== gcvT, Aminomethyltransferase, Yersinia pestis ==

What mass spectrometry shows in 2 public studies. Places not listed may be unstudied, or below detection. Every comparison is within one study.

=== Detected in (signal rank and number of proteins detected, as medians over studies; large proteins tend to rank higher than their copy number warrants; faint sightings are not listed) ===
flea proventriculus (Yersinia pestis with Xenopsylla cheopis)	#200 of 1300 (1 study)
cultured cells	#550 of 1600 (1 study)

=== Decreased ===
Yersinia pestis KIM10+ grown in LB broth at 37 °C to mid-exponential phase; hdfR deletion vs wild type, grown at 37 °C: 2.2-fold (n=5)